**H1-3, Histone H2B in Sus scrofa [A0A5G2QML3]**

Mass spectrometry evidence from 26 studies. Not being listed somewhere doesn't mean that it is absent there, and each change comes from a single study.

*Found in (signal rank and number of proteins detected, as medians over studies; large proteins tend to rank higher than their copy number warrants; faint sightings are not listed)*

* breast — #6 of 2200 (1 study)
* glomerulus — #5 of 1400 (1 study)
* longissimus dorsi muscle — #10 of 5100 (1 study)
* pancreas — #18 of 6500 (2 studies, 3 to 32)
* kidney — #16 of 3300 (1 study)
* anterior pituitary cells — #32 of 6400 (1 study)
* endometrium — #40 of 5100 (1 study)
* heart — #29 of 2400 (1 study)
* articular cartilage — #18 of 520 (1 study)
* caudate nucleus — #57 of 5100 (1 study)
* heart left ventricle — #50 of 3500 (1 study)
* lung — #80 of 6100 (1 study)
* lung — #48 of 920 (1 study)
* oocytes — #70 of 1700 (1 study)
* artery — #85 of 2100 (1 study)
* sperm — #100 of 1800 (1 study)
* liver — #220 of 1900 (1 study)
* cerebral cortex — #340 of 4600 (1 study)
* skeletal muscle — #170 of 780 (1 study)
* IPEC-J2 cells (Sus scrofa with Salmonella enterica) — #330 of 2100 (1 study)
* granulosa cells — #430 of 3100 (1 study)
* IPEC-J2 cells — #520 of 2000 (1 study)
* fermented sausage (Sus scrofa with Lactococcus lactis) — #550 of 1900 (1 study)
* pituitary gland — #1100 of 6400 (1 study)
* skeletal muscle — #1100 of 3000 (1 study)
* airway leukocytes — #1500 of 2400 (1 study)

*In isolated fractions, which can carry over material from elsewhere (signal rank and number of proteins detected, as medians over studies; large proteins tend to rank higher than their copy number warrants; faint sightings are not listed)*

* artery, decellularized extracellular matrix — #53 of 2400 (1 study)
* small intestine, decellularized extracellular matrix — #33 of 730 (1 study)
* stomach, decellularized extracellular matrix — #39 of 660 (1 study)
* breast, decellularized extracellular matrix — #67 of 1300 (1 study)
* seminal plasma, extracellular vesicles — #240 of 1200 (1 study)

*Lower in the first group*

* 6 months vs 0 months old, large-body Lijiang pigs, in longissimus dorsi muscle of large-body Lijiang pigs: 4.1x (n=3)
* 6 months vs 0 months old, small-body Lijiang pigs, in longissimus dorsi muscle of small-body Lijiang pigs: 2.4x (n=3)